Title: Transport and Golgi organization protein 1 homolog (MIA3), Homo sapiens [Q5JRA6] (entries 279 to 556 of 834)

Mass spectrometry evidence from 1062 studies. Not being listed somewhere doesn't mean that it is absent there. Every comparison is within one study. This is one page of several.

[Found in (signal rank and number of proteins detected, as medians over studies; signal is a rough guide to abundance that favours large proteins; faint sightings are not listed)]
• aortic endothelial cells  no. 1800 of 6100 (2 studies, 1600 to 1900)
• brain endothelial cells  no. 2100 of 8500 (1 study)
• lung  no. 1700 of 5800 (5 studies, 790 to 3600)
• BJ fibroblasts  no. 1100 of 2500 (1 study)
• pancreatic tumor epithelium  no. 1300 of 3200 (1 study)
• esophagus  no. 1700 of 5800 (3 studies, 950 to 1900)
• soleus muscle  no. 1600 of 4700 (2 studies, 710 to 2400)
• MKL-1 cells (Homo sapiens with Merkel cell polyomavirus)  no. 1400 of 3900 (1 study)
• dermal fibroblasts  no. 1700 of 5700 (9 studies, middle half 1600 to 1900)
• KM12 cells  no. 1700 of 5500 (2 studies, 1100 to 2400)
• colorectal cancer organoids  no. 1800 of 6200 (3 studies, 620 to 2100)
• SH-SY5Y cells  no. 2000 of 7500 (13 studies, middle half 1400 to 2600)
• coronary artery smooth muscle cells  no. 1400 of 3600 (2 studies, 1100 to 1700)
• articular chondrocytes  no. 2000 of 7200 (1 study)
• acute myeloid leukemia cells  no. 1500 of 4300 (1 study)
• kidney endothelial cells  no. 2200 of 8500 (1 study)
• CD8+ CAR-T cells  no. 1900 of 6400 (1 study)
• RD cells  no. 2100 of 7700 (2 studies, 960 to 3200)
• pancreatic cancer cells  no. 1900 of 6300 (3 studies, 680 to 2500)
• MIA PaCa-2 cells  no. 1800 of 6100 (9 studies, middle half 1100 to 2500)
• MCF10A cells  no. 1800 of 6000 (8 studies, middle half 1700 to 2000)
• cortical organoids  no. 1600 of 4900 (3 studies, 1200 to 2100)
• U1 cells (Homo sapiens with Human immunodeficiency virus 1)  no. 1900 of 6400 (1 study)
• H460 cells  no. 1600 of 4800 (2 studies, 830 to 2400)
• dental pulp stem cells  no. 1600 of 4400 (1 study)
• intestine  no. 1200 of 2600 (1 study)
• exocrine pancreas parenchyma  no. 1800 of 5900 (1 study)
• ileum  no. 1400 of 3500 (1 study)
• prostate  no. 1600 of 4700 (2 studies, 1500 to 1700)
• CuFi-5 cells  no. 1400 of 3700 (1 study)
• colon cancer cells  no. 1900 of 6100 (1 study)
• WaGa cells (Homo sapiens with Merkel cell polyomavirus)  no. 1500 of 4200 (1 study)
• craniopharyngioma  no. 1400 of 3600 (1 study)
• myospheres  no. 1200 of 2500 (1 study)
• NLF cells  no. 1400 of 3600 (1 study)
• fibroblasts  no. 2000 of 6800 (5 studies, 370 to 2500)
• peripheral blood mononuclear cells  no. 1900 of 6100 (4 studies, 810 to 3800)
• SKOV3-IP1 cells  no. 1900 of 6300 (1 study)
• iPSC-derived astrocytes  no. 2000 of 6800 (4 studies, 1100 to 3600)
• iPSC-derived cardiomyocytes  no. 1900 of 6200 (5 studies, 1500 to 2800)
• HFF-1 cells  no. 1800 of 5400 (3 studies, 1300 to 2900)
• MDA-MB-231-LM2 cells  no. 1800 of 5600 (1 study)
• Calu-3 cells  no. 2100 of 7400 (2 studies, 1100 to 3000)
• MOLM-13 cells  no. 1900 of 5800 (3 studies, 1500 to 3300)
• PC-3 and PC-3M cells  no. 1200 of 2600 (1 study)
• U2OS cells  no. 2000 of 6600 (13 studies, middle half 1500 to 3300)
• PEO1 cells  no. 1900 of 6300 (1 study)
• MOLT-4 cells  no. 1800 of 5600 (2 studies, 1600 to 2000)
• CD34+ hematopoietic stem/progenitor cells  no. 2000 of 7000 (1 study)
• UT-7 cells  no. 1900 of 5900 (1 study)
• Caco-2 cells  no. 1900 of 6000 (4 studies, 1500 to 2500)
• granulosa cells  no. 1600 of 4000 (4 studies, 920 to 2500)
• meninges  no. 1200 of 2400 (1 study)
• bone marrow mesenchymal stromal cells  no. 1700 of 4800 (2 studies, 1000 to 2500)
• colon goblet cells  no. 2000 of 6800 (1 study)
• NCI-H292 cells  no. 1900 of 6000 (1 study)
• Ramos cells  no. 2000 of 6600 (3 studies, 1900 to 2100)
• iPSC-derived myoblasts  no. 1900 of 5700 (1 study)
• WI-38 cells  no. 1300 of 2500 (1 study)
• MDA-MB-231 cells  no. 1800 of 5300 (26 studies, middle half 1100 to 2200)
• right atrium  no. 1800 of 5200 (2 studies, 1400 to 2300)
• DKFZ-BT40 cells  no. 1900 of 5600 (1 study)
• SCC-25 cells  no. 1400 of 3300 (1 study)
• HEK293 Flp-In cells  no. 2300 of 8400 (1 study)
• SK-N-BE(2) cells (Homo sapiens with Human alphaherpesvirus 3)  no. 1900 of 5600 (1 study)
• A549 cells  no. 2000 of 6300 (26 studies, middle half 1100 to 2800)
• OKF6/TERT1 cells  no. 1600 of 4100 (1 study)
• NT2-D1 cells  no. 1800 of 4800 (1 study)
• cancer-associated fibroblasts  no. 2100 of 6700 (2 studies, 780 to 3400)
• KGN cells  no. 1700 of 4600 (2 studies, 1500 to 2000)
• dermal lymphatic endothelial cells  no. 1800 of 4600 (1 study)
• UPMD2 cells  no. 1500 of 3200 (1 study)
• right atrial appendage  no. 1600 of 3900 (1 study)
• HFFF-TERT fibroblasts (Homo sapiens with human cytomegalovirus)  no. 2000 of 5800 (1 study)
• HEK293 cells  no. 2100 of 6500 (40 studies, middle half 1400 to 2900)
• K562 cells  no. 2100 of 6200 (19 studies, middle half 1200 to 2700)
• colon mucosa  no. 1800 of 4600 (2 studies, 1600 to 1900)
• intermediate monocytes  no. 1700 of 4100 (1 study)
• A375 cells  no. 2000 of 6000 (11 studies, middle half 1500 to 2800)
• HEK293T cells (Homo sapiens with Severe acute respiratory syndrome coronavirus 2)  no. 1900 of 5200 (1 study)
• A431 cells  no. 2400 of 8000 (2 studies, 1800 to 3000)
• skin-derived mast cells  no. 1700 of 4100 (1 study)
• dermis  no. 1300 of 2500 (2 studies, 910 to 1800)
• SaOS-2 cells  no. 2000 of 5400 (2 studies, 1300 to 2600)
• neuroblastoma cells  no. 1600 of 3800 (1 study)
• skin fibroblasts  no. 1700 of 4100 (7 studies, 920 to 2400)
• HMC3 cells  no. 2400 of 8100 (2 studies, 1800 to 3000)
• neutrophils  no. 1500 of 3100 (4 studies, 180 to 2500)
• Huh1 cells  no. 2000 of 5900 (2 studies, 480 to 3600)
• pluripotent stem cells  no. 2000 of 5600 (1 study)
• SEM cells  no. 2400 of 8100 (1 study)
• enteroids  no. 2100 of 6300 (1 study)
• A549 cells (Homo sapiens with Influenza A virus)  no. 2300 of 7100 (4 studies, 460 to 2600)
• epithelial cells  no. 1400 of 2900 (1 study)
• tear fluid  no. 1200 of 2100 (2 studies, 930 to 1500)
• MCF-7 cells  no. 2200 of 6500 (18 studies, middle half 970 to 3300)
• bronchoalveolar lavage fluid  no. 1600 of 3300 (2 studies, 1200 to 1900)
• kidney tubules  no. 1900 of 5000 (1 study)
• umbilical vein endothelial cells  no. 2100 of 5900 (3 studies, 1900 to 3100)
• PNT1A cells  no. 2000 of 5300 (1 study)
• Patu-T cells  no. 1400 of 2800 (1 study)
• metastatic tumor  no. 1200 of 2100 (1 study)
• CD4+ CAR-T cells  no. 2000 of 5100 (1 study)
• mature monocyte-derived dendritic cells (Homo sapiens with human herpesvirus 1)  no. 1700 of 3800 (1 study)
• OVCAR-3 cells  no. 2600 of 8700 (2 studies, 1600 to 3500)
• NT2 cells  no. 2200 of 6100 (2 studies, 1100 to 3300)
• HepG2 cells  no. 2200 of 6200 (19 studies, middle half 1600 to 3000)
• peripheral blood AML blasts  no. 2100 of 5500 (1 study)
• neural stem cells  no. 2500 of 8400 (2 studies, 2500 to 2600)
• colorectal adenoma  no. 2000 of 5200 (2 studies, 1700 to 2300)
• bone marrow mesenchymal progenitor cells  no. 1600 of 3500 (1 study)
• T47D cells  no. 1900 of 4800 (7 studies, 740 to 2700)
• HBEC3-KT cells  no. 1900 of 4600 (1 study)
• HCT116 cells  no. 2100 of 5700 (28 studies, middle half 1500 to 2400)
• AML cells  no. 2200 of 6000 (3 studies, 420 to 3000)
• N/TERT keratinocytes  no. 1900 of 4700 (1 study)
• monocytes  no. 1700 of 3400 (2 studies, 1300 to 2000)
• brown adipocytes  no. 1600 of 3100 (1 study)
• MM.1S cells  no. 2200 of 5900 (7 studies, 600 to 4000)
• H441 cells  no. 2500 of 7600 (3 studies, 760 to 3000)
• KM12SM cells  no. 2300 of 6700 (1 study)
• neural progenitor cells  no. 2400 of 7300 (3 studies, 2400 to 2900)
• monocyte-derived macrophages  no. 2200 of 5700 (7 studies, 1100 to 3800)
• placenta barrier model  no. 2400 of 7000 (1 study)
• RPTEC/TERT1 cells  no. 1800 of 4000 (1 study)
• bronchial epithelial cells (Homo sapiens with Severe acute respiratory syndrome-related coronavirus)  no. 2100 of 5400 (1 study)
• HepAD38 cells  no. 1900 of 4400 (1 study)
• olfactory neuroepithelial cells  no. 1600 of 2900 (1 study)
• bronchial epithelial cells (Homo sapiens with Severe acute respiratory syndrome coronavirus 2)  no. 2100 of 5400 (1 study)
• medulloblastoma tumor  no. 2600 of 8300 (1 study)
• intrahepatic cholangiocarcinoma cell lines  no. 1500 of 2700 (1 study)
• dermal microvascular endothelial cells  no. 2400 of 6700 (2 studies, 570 to 4200)
• trophoblast stem cells  no. 2100 of 5200 (2 studies, 610 to 3600)
• THP-1 cells (Homo sapiens with Semliki Forest virus)  no. 2100 of 4900 (1 study)
• tumor pericytes  no. 2200 of 5600 (1 study)
• bronchial epithelial cells  no. 2000 of 4600 (2 studies)
• left atrium  no. 2100 of 5300 (1 study)
• LM3 cells  no. 2100 of 5300 (1 study)
• ovarian carcinoma  no. 2000 of 4400 (1 study)
• brain organoids (Homo sapiens with Oropouche virus)  no. 2100 of 5200 (1 study)
• glioma stem cells  no. 2800 of 8500 (2 studies, 1000 to 4500)
• intestinal epithelial cell monolayers  no. 2200 of 5500 (1 study)
• breast  no. 2400 of 6600 (2 studies, 1300 to 3600)
• QH cells  no. 1800 of 3500 (1 study)
• IMR-32 cells  no. 1700 of 3200 (1 study)
• U251 cells  no. 2200 of 5400 (3 studies, 1900 to 3500)
• pancreatic stroma  no. 1400 of 2000 (1 study)
• iPS cells  no. 2000 of 4300 (3 studies, 2000 to 3100)
• SiHa cells (Homo sapiens with Human papillomavirus type 16)  no. 1900 of 3900 (1 study)
• AC16 cells  no. 2500 of 6500 (2 studies, 2200 to 2700)
• HT-29 cells  no. 2800 of 8300 (4 studies, 340 to 3700)
• CD4+ T cells  no. 2700 of 7700 (2 studies, 2100 to 3400)
• H1975 cells  no. 1700 of 3000 (1 study)
• adrenal medulla  no. 1500 of 2400 (1 study)
• SW1710 cells  no. 1600 of 2500 (1 study)
• HFF-1 cells (Homo sapiens with Monkeypox virus)  no. 1700 of 3000 (1 study)
• platelets  no. 1800 of 3300 (2 studies, 1700 to 1900)
• HK-2 cells (Homo sapiens with Severe acute respiratory syndrome coronavirus 2)  no. 2100 of 4300 (1 study)
• macrophages  no. 1900 of 3600 (2 studies, 1600 to 2200)
• pluripotent stem cell-derived neurons  no. 2000 of 4100 (1 study)
• THP-1 cells  no. 2400 of 5900 (13 studies, middle half 1400 to 2700)
• Expi293F cells  no. 1800 of 3400 (1 study)
• Kasumi-1 cells  no. 2300 of 5000 (2 studies, 1700 to 2800)
• muscle-tendon tissue  no. 1700 of 3000 (1 study)
• keratinocytes  no. 2100 of 4200 (4 studies, 1200 to 2400)
• BT40 cells  no. 2200 of 4600 (1 study)
• RMG-1 cells  no. 1600 of 2500 (1 study)
• BE(2)-C cells  no. 2400 of 5400 (2 studies, 2300 to 2400)
• OV81.2 cells  no. 2700 of 7200 (1 study)
• hippocampal graft (Homo sapiens with Mus musculus)  no. 2800 of 7600 (1 study)
• OPM-2 cells  no. 2900 of 8100 (1 study)
• visceral adipose tissue  no. 1600 of 2500 (1 study)
• trophectoderm stem cells  no. 1800 of 3000 (1 study)
• DLD-1 cells  no. 2400 of 5600 (6 studies, 1900 to 3600)
• adipocytes  no. 2000 of 3700 (2 studies, 1600 to 2400)
• cultured adipocytes  no. 2500 of 6000 (1 study)
• adrenal gland  no. 2600 of 6300 (3 studies, 1700 to 3800)
• peripheral blood leukemia cells  no. 2400 of 5600 (3 studies, 2300 to 2600)
• AMO-1 cells  no. 2400 of 5300 (1 study)
• hESC-derived organoids  no. 2800 of 7200 (1 study)
• myoblasts (Homo sapiens with Zika virus)  no. 1900 of 3300 (1 study)
• KM12C cells  no. 2700 of 6800 (1 study)
• spleen  no. 1900 of 3200 (1 study)
• Merkel cell carcinoma xenograft tumor (Homo sapiens with Mus musculus)  no. 3400 of 11000 (1 study)
• myoblasts  no. 1900 of 3400 (1 study)
• iPSC-derived neurons  no. 2700 of 6800 (6 studies, 1600 to 4700)
• HUVEC  no. 2700 of 6500 (5 studies, 1200 to 3500)
• OMM2.3 cells  no. 1900 of 3300 (1 study)
• OECM-1 cells  no. 2700 of 6700 (1 study)
• brain microvascular endothelial cells  no. 2300 of 4900 (5 studies, 2200 to 3200)
• RCC4 cells  no. 2600 of 6300 (1 study)
• SW480 and SW620 cells  no. 2000 of 3700 (1 study)
• Capan-2 cells  no. 2300 of 4900 (1 study)
• OE33 cells  no. 2500 of 5500 (1 study)
• THP-1 macrophages  no. 2400 of 4900 (7 studies, 970 to 3400)
• SK-OV-3 cells  no. 2200 of 4400 (2 studies, 1900 to 2600)
• SU-DIPGXIII cells  no. 1700 of 2600 (1 study)
• cerebellum  no. 2100 of 3800 (1 study)
• MNT-1 cells  no. 2600 of 5800 (2 studies, 1900 to 3200)
• OCI cells  no. 1800 of 2900 (1 study)
• T24 cells  no. 3000 of 7700 (2 studies, 2300 to 3700)
• lung tumor  no. 2300 of 4700 (5 studies, 810 to 3200)
• HPNE cells  no. 2400 of 4900 (1 study)
• LS174T cells  no. 2400 of 4700 (2 studies, 2300 to 2400)
• patient-derived tumoroids  no. 2800 of 6600 (1 study)
• C-28/I2 cells  no. 2100 of 3800 (1 study)
• temporal artery  no. 2200 of 4200 (1 study)
• HPAF-II cells  no. 2400 of 4900 (1 study)
• choroid plexus organoids  no. 2800 of 6300 (1 study)
• SK-N-BE(2) cells  no. 2800 of 6600 (2 studies, 1800 to 3800)
• endothelial cells  no. 2300 of 4300 (1 study)
• A2780 cells  no. 3000 of 7300 (3 studies, 2800 to 3800)
• Huh7 xenograft tumor (Homo sapiens with Mus musculus)  no. 2300 of 4400 (1 study)
• BJ-5ta cells  no. 2800 of 6400 (1 study)
• 92-1 cells  no. 1900 of 2900 (1 study)
• femoral artery  no. 2100 of 3600 (1 study)
• dentate gyrus  no. 2500 of 4900 (1 study)
• HLE-B3 cells  no. 2400 of 4600 (1 study)
• HAP1 cells  no. 3000 of 7100 (10 studies, middle half 890 to 3700)
• neurons  no. 2700 of 5800 (1 study)
• cerebral organoids  no. 2800 of 6100 (7 studies, 1100 to 3600)
• glioblastoma tumor  no. 2000 of 3100 (1 study)
• lung adenocarcinoma cells  no. 3000 of 7100 (2 studies, 2400 to 3600)
• white matter  no. 3000 of 6900 (1 study)
• telencephalic organoids  no. 2800 of 5900 (1 study)
• limbal epithelial stem cells  no. 2300 of 4100 (1 study)
• 2-cell embryo  no. 2800 of 6100 (1 study)
• blood neutrophils  no. 2300 of 4000 (5 studies, 65 to 2600)
• myotubes  no. 2200 of 3700 (2 studies, 1700 to 2700)
• left ventricle  no. 2700 of 5600 (4 studies, 2100 to 2800)
• germinal vesicle oocytes  no. 2800 of 6000 (1 study)
• AML blasts  no. 2800 of 5800 (2 studies, 2500 to 3100)
• skin  no. 2300 of 4100 (4 studies, 1700 to 3000)
• iPSC-derived endothelial cells  no. 3000 of 6700 (1 study)
• HGEK-16 gingival keratinocytes (Homo sapiens with Aggregatibacter aphrophilus with Aggregatibacter actinomycetemcomitans)  no. 2100 of 3300 (1 study)
• iPSC-derived macrophages  no. 3200 of 7200 (2 studies, 2900 to 3400)
• BT-474 cells  no. 2800 of 5800 (4 studies, 1200 to 4200)
• trophectoderm-like cells  no. 3500 of 8600 (1 study)
• UPMM2 cells  no. 2000 of 3000 (1 study)
• A1847 cells  no. 2500 of 4400 (1 study)
• Jurkat cells  no. 3100 of 7000 (10 studies, middle half 2200 to 3600)
• double-positive cells  no. 2800 of 5800 (1 study)
• coronary artery endothelial cells  no. 2600 of 4800 (2 studies, 2500 to 2600)
• LP-1 cells  no. 3400 of 8100 (1 study)
• cardiac organoids  no. 2600 of 5000 (2 studies, 2200 to 3100)
• urinary bladder  no. 2500 of 4600 (1 study)
• endometrium  no. 2400 of 4000 (1 study)
• placental villi  no. 2100 of 3200 (1 study)
• heart  no. 2500 of 4400 (2 studies, 2000 to 3000)
• AGS cells  no. 2700 of 5300 (3 studies, 1900 to 2900)
• MEG-01 cells  no. 3200 of 7300 (2 studies, 2300 to 4200)
• UPMM3 cells  no. 2100 of 3200 (1 study)
• substantia nigra  no. 2700 of 5000 (2 studies, 2600 to 2800)
• internal thoracic artery endothelial cells  no. 2100 of 3000 (1 study)
• SCaBER cells  no. 2800 of 5400 (1 study)
• brainstem organoids  no. 2100 of 3000 (1 study)
• liver metastasis  no. 3200 of 7000 (1 study)
• thyroid gland  no. 2400 of 4100 (2 studies, 2100 to 2800)
• nasal epithelium ALI culture (Homo sapiens with Severe acute respiratory syndrome coronavirus 2)  no. 2500 of 4300 (1 study)
• occipital artery  no. 2500 of 4200 (1 study)
• kidney  no. 2600 of 4500 (3 studies, 1800 to 3000)
• EBC-1 cells  no. 2700 of 5000 (2 studies, 1300 to 4200)
• PANC-1 cells  no. 3300 of 7200 (4 studies, 920 to 3700)
• Purkinje cells  no. 2300 of 3400 (1 study)
• cerebral cortex  no. 2900 of 5500 (4 studies, 2300 to 3600)
• HGEK-16 gingival keratinocytes (Homo sapiens with Aggregatibacter actinomycetemcomitans)  no. 2200 of 3300 (1 study)
• LUHMES cells  no. 2700 of 4700 (2 studies, 2000 to 3300)
• HGEK-16 gingival keratinocytes (Homo sapiens with Aggregatibacter aphrophilus)  no. 2300 of 3300 (1 study)
• SK-N-SH cells  no. 2300 of 3300 (1 study)
• LX-2 cells  no. 3400 of 7300 (2 studies, 2200 to 4600)
• A375R cells  no. 3000 of 5600 (1 study)
• SNU-387 cells  no. 3200 of 6300 (2 studies, 2500 to 3900)
• nasal epithelium ALI culture  no. 2600 of 4300 (1 study)
• T cells  no. 2900 of 5300 (2 studies, 2500 to 3300)
• glioblastoma stem cells  no. 2300 of 3400 (1 study)
• iPSC-derived podocytes  no. 2300 of 3400 (1 study)
• thoracic aorta  no. 3300 of 6800 (1 study)
• EA.hy926 cells  no. 3600 of 7900 (2 studies, 3100 to 4000)